== Peroxisomal 2,4-dienoyl-CoA reductase [(3E)-enoyl-CoA-producing] (Decr2), Mus musculus ==

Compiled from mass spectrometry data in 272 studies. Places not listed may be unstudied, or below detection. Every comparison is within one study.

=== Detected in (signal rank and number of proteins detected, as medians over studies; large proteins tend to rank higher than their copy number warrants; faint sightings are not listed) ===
* liver; #550 of 4500 (97 studies, middle half 420 to 690)
* hepatocytes; #630 of 5300 (4 studies, 180 to 2400)
* primary hepatocytes; #760 of 4900 (2 studies, 340 to 1200)
* orthotopic ovarian tumor; #390 of 930 (1 study)
* kidney; #1100 of 5100 (25 studies, middle half 960 to 1400)
* intestinal epithelial cells; #1500 of 7300 (1 study)
* glomeruli; #2000 of 9700 (1 study)
* pancreatic cancer organoids; #1500 of 5100 (1 study)
* small intestine epithelium; #1500 of 4200 (2 studies)
* kidney cortex; #960 of 1700 (1 study)
* lacrimal gland; #940 of 1500 (1 study)
* hepatoma cells; #2300 of 8600 (1 study)
* small intestine; #2100 of 6900 (1 study)
* colon epithelial cells; #1900 of 5800 (4 studies, 1400 to 4900)
* subcutaneous adipose tissue; #2000 of 6200 (2 studies, 1700 to 2400)
* proximal colon; #2100 of 5900 (1 study)
* gonadal adipose tissue; #2200 of 6400 (1 study)
* ileum; #2200 of 6100 (1 study)
* kidney tubules; #2200 of 6100 (2 studies, 1900 to 2500)
* gonadal white adipocytes; #2500 of 7600 (1 study)
* mIMCD3 cells; #2200 of 5400 (1 study)
* liver-recruited macrophages; #2000 of 4600 (1 study)
* lung tumor; #2200 of 5500 (1 study)
* glomerulus; #2400 of 6100 (3 studies, 1500 to 3600)
* adipose tissue; #2500 of 6500 (1 study)
* skeletal muscle; #2500 of 6600 (2 studies, 1300 to 3700)
* jejunum; #2300 of 5400 (3 studies, 1100 to 2700)
* visceral adipose tissue; #2900 of 8700 (1 study)
* distal colon; #2400 of 6000 (1 study)
* colon; #2800 of 7500 (5 studies, 2400 to 4800)
* intestine; #2800 of 7800 (2 studies, 1800 to 3900)
* brown adipose tissue; #2400 of 5300 (6 studies, 2300 to 3300)
* pluripotent stem cells; #2700 of 7000 (1 study)
* testis; #3000 of 8400 (5 studies, 2500 to 5000)
* intestinal organoids; #2400 of 5300 (2 studies, 2300 to 2500)
* embryonic stem cells; #2500 of 5900 (10 studies, middle half 2500 to 3500)
* J774A.1 cells; #2600 of 5900 (1 study)
* BV-2 cells; #2800 of 7100 (2 studies, 2200 to 3400)
* GT1-7 cells; #2000 of 3700 (1 study)
* colon epithelium (Mus musculus with Citrobacter rodentium); #2700 of 6300 (1 study)
* immortalized bone marrow-derived macrophages; #2700 of 6300 (1 study)
* N9 microglia; #2700 of 6300 (1 study)
* epididymal white adipose tissue; #2900 of 6700 (2 studies, 2400 to 3300)
* reprogrammed hepatocytes; #2200 of 3800 (1 study)
* spinal cord stem cell cultures; #3100 of 7700 (1 study)
* iKras PDAC cells; #2500 of 5100 (1 study)
* MEF cells; #2600 of 5100 (1 study)
* gastric epithelial cells; #2400 of 4400 (1 study)
* IMG microglial cells; #3300 of 7700 (2 studies, 2600 to 4100)
* cortical astrocytes; #3100 of 6500 (1 study)
* intestinal crypts; #2400 of 3800 (2 studies, 2100 to 2600)
* sperm; #2400 of 3800 (2 studies, 1600 to 3100)
* heart; #3200 of 6800 (2 studies, 1900 to 4500)
* large intestine; #3400 of 7300 (1 study)
* skin fibroblasts; #2900 of 5400 (1 study)
* CGR8 cells; #3100 of 6000 (1 study)
* stomach; #3500 of 7700 (3 studies, 2300 to 4000)
* KP-1 cells; #2500 of 3600 (1 study)
* cecum; #2700 of 4200 (1 study)
* macrophages; #3100 of 5500 (2 studies, 2700 to 3400)
* MIN6 cells; #3800 of 8300 (1 study)
* kidney medullary cells; #2700 of 4200 (1 study)
* lung fibroblasts; #3600 of 7100 (1 study)
* pancreatic islets; #3900 of 8500 (2 studies, 2800 to 5000)
* subcutaneous white adipose tissue; #3300 of 6100 (3 studies, 2600 to 3800)
* Hepa 1-6 cells; #3800 of 7800 (1 study)
* kidney glomerulus; #4100 of 8800 (1 study)
* fibroblasts; #4000 of 7900 (1 study)
* preosteoclasts; #3400 of 5600 (1 study)
* brain endothelial cells; #3900 of 7200 (1 study)
* liver sinusoidal endothelial cells; #3700 of 6500 (1 study)
* aorta; #3200 of 4800 (1 study)
* bone marrow-derived macrophages; #3700 of 6300 (6 studies, 2500 to 4700)
* tenocytes; #3700 of 6200 (1 study)
* splenic red pulp macrophages; #3800 of 6400 (1 study)
* paw skin; #3900 of 6900 (2 studies, 3800 to 4000)
* dorsal root ganglion; #4200 of 7900 (3 studies, 3200 to 5100)
* hippocampal neurons; #4100 of 7300 (2 studies, 4000 to 4100)
* thoracic aorta; #4300 of 7900 (1 study)
* B16 cells; #3700 of 5600 (1 study)
* ML-1 cells; #4200 of 7100 (1 study)
* embryonic fibroblasts; #4100 of 6800 (10 studies, middle half 3800 to 4300)
* astrocytes; #4100 of 6800 (2 studies, 4000 to 4200)
* NSC-34 cells; #4000 of 6300 (1 study)
* cerebral cortex; #4700 of 8600 (1 study)
* hippocampus; #4500 of 7700 (3 studies, 4300 to 5300)
* B16-F10 cells; #4400 of 7400 (1 study)
* lung; #4600 of 8200 (6 studies, 4300 to 6100)
* ovary; #4600 of 7900 (1 study)
* brain; #4600 of 7700 (4 studies, 2700 to 5800)
* RAW264.7 cells; #4100 of 6200 (1 study)
* primary neurons; #5100 of 9200 (1 study)
* MH22a cells; #4200 of 6300 (1 study)
* podocytes; #4600 of 7400 (1 study)
* hypothalamus; #4400 of 6700 (2 studies, 4200 to 4600)
* spleen; #4900 of 8300 (3 studies, 4600 to 5000)
* peritoneal macrophages; #4400 of 6800 (1 study)
* spinal cord macrophages; #5000 of 8400 (1 study)
* cultured microglia; #4600 of 7000 (1 study)
* CD8+ T cells; #4700 of 7100 (3 studies, 4200 to 4700)
* pancreatic cancer cells; #4700 of 7100 (1 study)
* Th2 cells; #4700 of 7100 (1 study)
* microglia; #5100 of 7400 (1 study)
* B cells; #5100 of 7500 (1 study)
* T cells; #5100 of 7400 (1 study)

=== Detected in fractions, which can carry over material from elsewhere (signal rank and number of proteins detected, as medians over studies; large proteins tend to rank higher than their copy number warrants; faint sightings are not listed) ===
* liver, cytoplasm; #410 of 6600 (1 study)
* liver, mitochondria; #220 of 1800 (8 studies, middle half 150 to 290)
* liver, nuclear extract; #460 of 6500 (1 study)
* liver, membranes; #390 of 3500 (1 study)
* liver, extracellular matrix; #590 of 2800 (1 study)
* primary hepatocytes, insoluble fraction; #550 of 2200 (1 study)
* kidney, nuclear extract; #1800 of 7200 (1 study)

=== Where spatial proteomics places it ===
* peroxisome; kidney, liver, E14TG2a cells

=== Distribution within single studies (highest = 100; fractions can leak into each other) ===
* liver 100, kidney 48, brain 14
* kidney 100
* BV-2 cells 100, cultured microglia 26, microglia 5
* liver 100, kidney 45, brain 20
* liver 100, kidney 41, gonadal adipose tissue 23, subcutaneous white adipose tissue 18, down to brain 6
* fractions of 4T1 cells: blebbisomes 100, 2800 g pellet 73, motile vesicles 67, large extracellular vesicles 43

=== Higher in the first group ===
* mouse oocytes and preimplantation embryos; 8-cell embryo vs 4-cell embryo: 2.5x (n=3)
* CD19+ B cells sorted from lymph nodes of adult C57BL/6 mice; LPS and IL-4 (24 h) vs naive: 3.7x (n=3)
* B cells purified from lymph nodes of adult C57BL/6 mice; anti-CD40 + IL-4 (40 h) vs naive: 2.6x (n=3)
* B cells purified from lymph nodes of adult C57BL/6 mice; anti-IgM + anti-CD40 + IL-4 (40 h) vs naive: 3.1x (n=3)
* B cells purified from lymph nodes of adult C57BL/6 mice; anti-IgM + IL-4 (40 h) vs naive: 3.2x (n=3)
* brown adipose tissue of mice; Emc3 knockout vs floxed control: 6x (n=3)
* cultured mouse cells with wild-type ZNG1; Beng50 vs untreated, wild-type cells: quantified only in WT Beng50 (n=4)
* mouse embryonic fibroblasts and early iPSC colonies during reprogramming with Yamanaka factors; CYLD-deficient vs wild-type, day 3 of reprogramming: 1.6x (n=3)
* 46C mouse embryonic stem cells; 2i + LIF medium vs serum + LIF medium: 1.6x (n=2)
* mouse EPP2 pancreatic cancer cells with doxycycline-induced Cas9; 50 nM rapamycin (40 h) vs DMSO in Ctu1 knockout cells: 1.8x (n=5)
* mouse EPP2 pancreatic cancer cells with doxycycline-induced Cas9; 50 nM rapamycin (40 h) vs DMSO in Elp3 knockout cells: 1.8x (n=5)
* immortalized bone-marrow-derived macrophages from mice; extracellular lipid IVa vs extracellular Kdo2-lipid A (1 ng/mL, 24 h): 4.7x (n=3)
* mini-gut organoids grown from mouse Lgr5+ intestinal stem cells in Matrigel; differentiated enterocyte-like state (Wnt inhibition with IWP-2) vs crypt-like state (Wnt stimulation with CHIR99021): 2.8x (n=3)
* mini-gut organoids grown in Matrigel from mouse Lgr5+ intestinal stem cells; differentiated (Wnt inhibition, IWP-2) vs crypt-like (Wnt stimulation, CHIR99021): 2.9x (n=3)
* kidney of C57BL/6J mice; 4 weeks vs 1 week of age: 2.4x (n=10)
* liver tissue of adult male C57BL/6N mice on a high-fat diet vs liver tissue of adult male C57BL/6N mice on a chow diet; high-fat diet vs chow diet, both vehicle-treated: 1.9x (n=3)
* ultrapure mitochondria isolated from liver of adult male C57BL/6N mice on a high-fat diet vs ultrapure mitochondria isolated from liver of adult male C57BL/6N mice on a chow diet; high-fat diet vs chow diet, both vehicle-treated: 1.8x (n=3)
* liver of female Lal-/- (lysosomal acid lipase-deficient) mice; lanifibranor (30 mg/kg, 21 days) vs vehicle: 4.8x (n=4)
* liver of Ldlr-deficient mice; high-fat diet vs regular chow diet, 6 months: 1.7x (n=6)
* cytoplasmic fraction of livers from 3-month-old C57BL/6 mice; hepatocyte-specific Atg7 knockout vs control: 1.6x
* cytoplasmic fraction of livers from 3-month-old C57BL/6 mice; hepatocyte Atg7 knockout with p62 S351A vs control: 1.8x
* pancreas of mice; cerulein-induced acute pancreatitis vs sham: 1.6x (n=6)
* small intestinal crypts of young mice; dietary restriction vs ad libitum feeding: 1.5x (n=4)
* subcutaneous white adipose tissue of male C57BL/6J mice; cold (5 °C) vs thermoneutral (30 °C), 3 weeks: 1.7x (n=5)
* testis of six-week-old male C57 mice; NHWD870 (4 mg/kg, 3 weeks) vs untreated: 1.5x (n=3)

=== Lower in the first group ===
* splenic follicular B cells from mice, sorted and activated in culture with anti-IgM and IL-4 for 24 h; Myc knockout vs control: 1.6x (n=3)
* splenic CD23+ B cells from mice, purified and stimulated in vitro; TLR9 ligand added vs none, in Rock1 knockout B cells stimulated with anti-IgM and anti-CD40: 1.4x (n=4)
* interscapular brown adipose tissue of mice; high-fat diet vs normal chow diet: 1.3x (n=4)
* mouse embryonic fibroblasts and early iPSC colonies during reprogramming with Yamanaka factors; day 3 vs day 0 of reprogramming, wild-type: 2.1x (n=3)
* mouse embryonic fibroblasts and early iPSC colonies during reprogramming with Yamanaka factors; day 3 vs day 0 of reprogramming, CYLD-deficient: 2.1x (n=3)
* mouse embryonic fibroblasts; CLPP siRNA vs non-targeting control siRNA: 1.7x (n=4)
* mouse embryonic stem cells (E14TG2a) differentiated towards epiblast-like cells; 48 h of epiblast-like cell induction vs untreated: 2.2x (n=4)
* mouse embryonic stem cells (E14TG2a) differentiated towards epiblast-like cells; 72 h of epiblast-like cell induction vs untreated: 2.8x (n=4)
* mouse E14Tg2a embryonic stem cells; epiblast-like stem cells (72 h) vs 2iL ground state: 5.9x (n=3)
* mouse E14Tg2a embryonic stem cells; 2iL to serum/LIF for 1 day vs 2iL: 3.2x (n=3)
* mouse E14Tg2a embryonic stem cells; 2iL to serum/LIF for 3 days vs 2iL: 4.5x (n=3)
* mouse E14Tg2a embryonic stem cells; 2iL to serum/LIF for 7 days vs 2iL: 2.7x (n=3)
* mouse embryonic stem cell-derived gastruloids; 48 h vs 0 h: 1.8x (n=3)
* mouse embryonic stem cell-derived gastruloids; 72 h vs 0 h: 2x (n=3)
* mouse embryonic stem cell-derived gastruloids; 96 h vs 0 h: 1.7x (n=3)
* mouse embryonic stem cell-derived gastruloids; 120 h vs 0 h: 2.1x (n=3)
* immortalized mouse macrophages (wild type); LPS (6 h) vs untreated: 2.6x (n=3)
* immortalized mouse macrophages with CRISPR MARCKS knockout; LPS (24 h) vs untreated, in MARCKS knockout cells: 2.4x (n=3)
* kidney of adult mice; unilateral ureteral obstruction vs sham operation: 8.6x (n=5)
* kidney of mice with hepatocyte-specific Uox deletion and control mice; liver-specific Uox knockout vs control: 1.7x (n=6)
* mitochondria isolated from liver of adult C3H/HeJ mice; DEN-induced tumor vs saline-treated liver: 1.8x (n=8)
* liver of BALB/c nude mice; SEKI melanoma xenograft cachexia vs tumour-free controls, females: 1.6x (n=2)
* liver of male C57BL/6 mice; CCl4 vs olive oil control: 1.4x (n=3)
* liver of LAP-tTA/tetO-MYC mice; MYC-driven hepatocellular carcinoma (MYC on) vs normal liver (MYC off): 2.3x (n=9)
* livers of adult female mice after 24 h fasting; hepatocyte Tsc1 knockout with RagA GTP vs wild type: 1.8x (n=4)
* liver of mice; liver-specific Lonp1 knockout vs wild type: 2.1x (n=3)
* liver of adult male CD2F1 mice; C26 tumour-bearing cachexia vs PBS control, both vehicle-treated: 1.9x (n=4)
* mouse MBEC4 brain microvascular endothelial cells; low arginine vs normal arginine medium, both with DMSO: 1.7x (n=3)
* mouse embryonic fibroblast (MEF) cells; osmotic stress (sucrose 450 mosm/L, 24 h) vs control medium, both mock transfected: 1.5x (n=5)
* sciatic nerve of C57BL/6J mice; 14-week-old vs 4-week-old females: 1.6x (n=3)

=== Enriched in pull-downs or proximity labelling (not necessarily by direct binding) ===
* anti-FLAG pull-downs from cultured mouse primary neurons; FLAG-Egr1-uORF pull-down vs NIF control pull-down, without cLTP: quantified only in uORF basal (n=3)

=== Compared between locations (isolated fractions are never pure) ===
* Mus musculus; dorsal spinal cord vs dorsal root ganglia: 2.7x lower (n=6)
* Mus musculus; kidney vs brain: 3.3x higher (n=2)
* Mus musculus; kidney vs brain: 2.2x higher (n=2)
* Mus musculus nuclear extract; kidney vs liver, ZT4: 4.7x lower (n=3)
* Mus musculus nuclear extract; kidney vs liver, ZT7: 4.5x lower (n=3)
* Mus musculus; Lgr5-high cells vs Lgr5-low cells: 1.6x lower (n=12)
* hepatocytes sorted by CD73 and E-cadherin from mouse liver; lobule layer 8 vs lobule layer 1: 2x lower (n=5)
* Mus musculus; liver vs brain: 7x higher (n=2)
* Mus musculus; liver vs brain: 5x higher (n=2)
* Mus musculus; lung vs kidney: quantified only in kidney (n=3)
* Mus musculus nuclear extract; lung vs liver, ZT7: 84x lower (n=3)
* Mus musculus nuclear extract; lung vs liver, ZT10: 53x lower (n=3)
* Mus musculus; epithelial cell-enriched fraction vs whole jejunum tissue: 1.9x higher (n=9)

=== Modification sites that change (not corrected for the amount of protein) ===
* S287 phosphorylation (Q9WV68): liver of mice; long-acting glucagon analogue vs vehicle, chow diet: 1.6x higher (n=4)